PLAT (Tissue-type plasminogen activator) in Homo sapiens [P00750] (entries 1 to 150 of 301)

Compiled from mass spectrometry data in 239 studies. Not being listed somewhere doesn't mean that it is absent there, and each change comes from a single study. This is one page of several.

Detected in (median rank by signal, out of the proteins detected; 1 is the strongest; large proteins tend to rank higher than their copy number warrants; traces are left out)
- HPAC cells | no. 330 of 2400 (3 studies, 97 to 860)
- cultured adipocytes | no. 530 of 6000 (1 study)
- soleus muscle | no. 630 of 5800 (1 study)
- cholangiocytes | no. 730 of 7500 (1 study)
- MRC-5 cells | no. 750 of 5900 (1 study)
- valve interstitial cells | no. 870 of 7600 (1 study)
- iPSC-derived astrocytes | no. 840 of 6900 (2 studies, 690 to 980)
- melanoma cells | no. 1100 of 7400 (1 study)
- organotypic epidermis | no. 1200 of 6700 (1 study)
- CFPAC-1 cells | no. 670 of 2200 (2 studies, 420 to 930)
- astrocytes | no. 1300 of 4800 (2 studies, 900 to 1600)
- hTERT RPE-1 cells | no. 1600 of 7100 (3 studies, 1200 to 2900)
- Hs 766T cells | no. 940 of 2400 (2 studies, 560 to 1300)
- skull | no. 1300 of 4200 (2 studies, 600 to 1900)
- RPE1 cells | no. 1400 of 5100 (2 studies, 1000 to 1800)
- nasal mucosa | no. 1300 of 4000 (1 study)
- endothelial colony forming cells | no. 1800 of 8300 (1 study)
- tumor pericytes | no. 1500 of 5600 (1 study)
- cardiac endothelial cells | no. 1900 of 8400 (1 study)
- Capan-2 cells | no. 1000 of 2400 (3 studies, 850 to 1400)
- kidney endothelial cells | no. 2000 of 8500 (1 study)
- SK-MEL-28 cells | no. 2200 of 11000 (1 study)
- astrocytes (Homo sapiens with Severe acute respiratory syndrome coronavirus 2) | no. 1600 of 5600 (1 study)
- midbrain organoids | no. 1800 of 6300 (1 study)
- interventricular septum | no. 1700 of 5400 (1 study)
- meninges | no. 1300 of 3100 (1 study)
- astrocytes (Homo sapiens with Human immunodeficiency virus 1 with Severe acute respiratory syndrome coronavirus 2) | no. 1800 of 5600 (1 study)
- iPSC-derived cardioids | no. 1600 of 4600 (1 study)
- temporal artery | no. 1600 of 4200 (1 study)
- PC-3 cells | no. 2000 of 6400 (9 studies, middle half 2000 to 2600)
- amniotic fluid cells | no. 1300 of 2700 (1 study)
- cardiac organoids | no. 1800 of 5100 (2 studies, 1100 to 2500)
- AsPC-1 cells | no. 2100 of 6700 (1 study)
- hepatic stellate cells | no. 2100 of 6400 (1 study)
- cancer-associated fibroblasts | no. 2200 of 6700 (2 studies, 920 to 3400)
- HFFF2 cells (Homo sapiens with Human betaherpesvirus 5) | no. 2200 of 6800 (1 study)
- HT-1080 cells | no. 2500 of 8500 (2 studies, 1900 to 3000)
- MRC-5 cells (Homo sapiens with Simian adenovirus Y25 with Severe acute respiratory syndrome coronavirus 2) | no. 2100 of 5900 (1 study)
- cytotrophoblast progenitor cells | no. 1500 of 2900 (1 study)
- thoracic aorta | no. 2300 of 6800 (1 study)
- lung endothelial cells | no. 2600 of 8500 (1 study)
- CHLA-266 cells | no. 1500 of 2700 (1 study)
- synovial membrane | no. 2400 of 7000 (1 study)
- uterine fluid | no. 1400 of 2400 (1 study)
- pancreatic cancer cell lines | no. 1700 of 3500 (1 study)
- H441 cells | no. 2200 of 5500 (2 studies, 1800 to 2700)
- prostate cancer cells | no. 2000 of 4500 (2 studies, 980 to 3100)
- 3D bone model | no. 1800 of 3300 (1 study)
- SK-N-SH cells (Homo sapiens with Severe acute respiratory syndrome coronavirus 2) | no. 2100 of 4600 (1 study)
- mesenchymal stem cells | no. 2300 of 5100 (2 studies, 870 to 3600)
- fibroblasts | no. 2700 of 6800 (1 study)
- coronary artery smooth muscle cells | no. 2000 of 3600 (2 studies, 1400 to 2600)
- diffuse intrinsic pontine glioma cells | no. 2000 of 3800 (1 study)
- kidney tubular epithelial cells | no. 3200 of 9200 (1 study)
- skull bone marrow | no. 2200 of 4300 (1 study)
- umbilical vein endothelial cells | no. 2700 of 6500 (1 study)
- cardiac fibroblasts | no. 2200 of 3900 (1 study)
- liver endothelial cells | no. 3200 of 8400 (1 study)
- SU.86.86 cells | no. 3100 of 7900 (1 study)
- HFFF-TERT fibroblasts (Homo sapiens with Human betaherpesvirus 5) | no. 3100 of 7800 (1 study)
- olfactory mucosa | no. 2100 of 3300 (1 study)
- trophectoderm stem cells | no. 2000 of 3000 (1 study)
- MDA-MB-231 cells | no. 2800 of 6000 (14 studies, middle half 2000 to 3500)
- brain endothelial cells | no. 3400 of 8500 (1 study)
- blood outgrowth endothelial cells | no. 3400 of 8300 (1 study)
- muscle-tendon tissue | no. 2100 of 3000 (1 study)
- pancreatic tumor | no. 3500 of 8200 (2 studies, 3100 to 3900)
- aortic smooth muscle cells | no. 2800 of 5300 (1 study)
- HFFF2 cells | no. 3200 of 6700 (1 study)
- SK-MEL-2 cells | no. 3200 of 6600 (1 study)
- RD cells | no. 3500 of 7700 (2 studies, 1400 to 5500)
- iPSC-derived cardiomyocytes | no. 4200 of 11000 (1 study)
- subcutaneous adipose tissue | no. 2800 of 4800 (2 studies, 2100 to 3500)
- SK-N-BE(2) cells | no. 3600 of 7600 (1 study)
- bone marrow mesenchymal stem cells | no. 3500 of 7100 (1 study)
- fibroblasts (Homo sapiens with Human betaherpesvirus 5) | no. 3500 of 6900 (1 study)
- low-grade serous ovarian carcinoma cell lines | no. 3200 of 5500 (1 study)
- lentoid bodies | no. 4000 of 8700 (1 study)
- osteoblasts | no. 3700 of 7100 (1 study)
- ES-2 cells | no. 3000 of 4800 (1 study)
- urinary bladder | no. 3000 of 4600 (1 study)
- brain microvascular endothelial cells | no. 3200 of 5300 (3 studies, 2100 to 3600)
- Merkel cell carcinoma xenograft tumor (Homo sapiens with Mus musculus) | no. 4600 of 11000 (1 study)
- LX-2 cells | no. 3800 of 7300 (2 studies, 2900 to 4800)
- luminal progenitor cells | no. 3500 of 5800 (1 study)
- Hs 578T cells | no. 3400 of 5800 (1 study)
- pancreatic stroma | no. 3400 of 5300 (1 study)
- exocrine pancreas parenchyma | no. 3600 of 5900 (1 study)
- MD55A3 cells | no. 4200 of 7700 (1 study)
- bronchial epithelial cells (Homo sapiens with Severe acute respiratory syndrome coronavirus 2) | no. 3500 of 5400 (1 study)
- iPSC-derived astrocytes (Homo sapiens with JC polyomavirus) | no. 4200 of 7600 (1 study)
- adrenal gland | no. 3900 of 6300 (1 study)
- WM239A cells | no. 4100 of 7200 (1 study)
- iPSC-derived endothelial cells | no. 4100 of 6700 (1 study)
- pleura | no. 3700 of 5500 (1 study)
- HUVEC | no. 4700 of 8500 (3 studies, 1600 to 4800)
- MelJuSo cells | no. 4300 of 6700 (1 study)
- SH-SY5Y cells | no. 4700 of 8000 (2 studies, 4400 to 4900)
- metastatic pancreatic ductal adenocarcinoma tumor | no. 4400 of 7000 (1 study)
- NB1 cells | no. 4300 of 6700 (1 study)
- HFFF-TERT fibroblasts (Homo sapiens with human cytomegalovirus) | no. 4000 of 5800 (1 study)
- SUM159PT cells | no. 4300 of 6400 (1 study)
- HEK293 cells | no. 5600 of 11000 (1 study)
- Calu-3 cells (Homo sapiens with Severe acute respiratory syndrome coronavirus 2) | no. 4800 of 7500 (2 studies, 4700 to 4800)
- embryoid bodies | no. 4800 of 7200 (1 study)
- 1BR3-hTERT cells | no. 4800 of 7400 (1 study)
- placenta barrier model | no. 4800 of 7000 (1 study)
- LM2 cells | no. 4900 of 7400 (1 study)
- skin organoid epidermis | no. 4900 of 7100 (1 study)
- aortic endothelial cells | no. 5500 of 8600 (1 study)
- ARPE-19 cells | no. 5700 of 8300 (1 study)
- foreskin fibroblasts | no. 6000 of 8800 (1 study)
- Huh7 cells | no. 7100 of 11000 (1 study)
- 1321N1 cells | no. 7300 of 11000 (1 study)

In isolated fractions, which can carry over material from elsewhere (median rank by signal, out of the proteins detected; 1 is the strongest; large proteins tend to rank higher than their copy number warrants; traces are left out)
- H2228 cells, culture medium | no. 24 of 1300 (1 study)
- HEK293T cells, culture medium | no. 35 of 1600 (1 study)
- U251 cells, culture medium | no. 13 of 200 (1 study)
- hTERT-RPE1 cells, culture medium | no. 27 of 540 (1 study)
- MDA-MB-231 cells, culture medium | no. 59 of 2300 (4 studies, 46 to 270)
- pancreatic cancer cell lines, culture medium | no. 72 of 2900 (2 studies, 21 to 120)
- AsPC-1 cells, culture medium | no. 50 of 1300 (1 study)
- HCC4006 cells, culture medium | no. 46 of 850 (1 study)
- brain microvascular endothelial cells, extracellular vesicles | no. 76 of 2200 (2 studies, 49 to 100)
- fibroblasts, culture medium | no. 34 of 400 (1 study)
- SUIT-2 cells, culture medium | no. 110 of 1900 (1 study)
- H3255 cells, culture medium | no. 85 of 840 (1 study)
- LN-18 cells, culture medium | no. 68 of 510 (1 study)
- lung cancer cell lines, culture medium | no. 200 of 4100 (1 study)
- IGR37 cells, insoluble secretome fraction | no. 63 of 420 (1 study)
- endothelial cells, extracellular vesicles | no. 110 of 1100 (1 study)
- Kelly cells, culture medium | no. 88 of 690 (1 study)
- Capan-2 cells, culture medium | no. 88 of 560 (1 study)
- T24 cells, extracellular matrix | no. 120 of 880 (1 study)
- HEK293 cells, culture medium | no. 160 of 1300 (1 study)
- lung fibroblasts, extracellular matrix | no. 140 of 850 (1 study)
- trophectoderm stem cells, extracellular vesicles | no. 230 of 2300 (1 study)
- RPE-1 cells, culture medium | no. 100 of 410 (1 study)
- NB-19 cells, culture medium | no. 150 of 750 (1 study)
- WI-26 fibroblasts, culture medium | no. 240 of 2000 (1 study)
- trophectoderm stem cells, nanovesicles | no. 260 of 2100 (1 study)
- A431 cells, culture medium | no. 200 of 1100 (1 study)
- mesenchymal stem cells, culture medium | no. 190 of 950 (1 study)
- pancreatic cancer cell lines, cell surface | no. 390 of 3600 (1 study)
- engineered vascular tissue, ECM-enriched extract (guanidine) | no. 630 of 7800 (1 study)
- trophectoderm stem cells, cell surface | no. 230 of 1000 (1 study)
- RPE-1 cells, cell-derived extracellular matrix | no. 250 of 1200 (1 study)
- MT-2 cells, culture medium (Homo sapiens with human T-lymphotropic virus 1) | no. 210 of 830 (1 study)
- pancreatic stellate cells, cell surface | no. 320 of 1800 (1 study)
- H1975 cells, culture medium | no. 280 of 1200 (1 study)
- bone marrow mesenchymal stem cells, culture medium | no. 240 of 870 (1 study)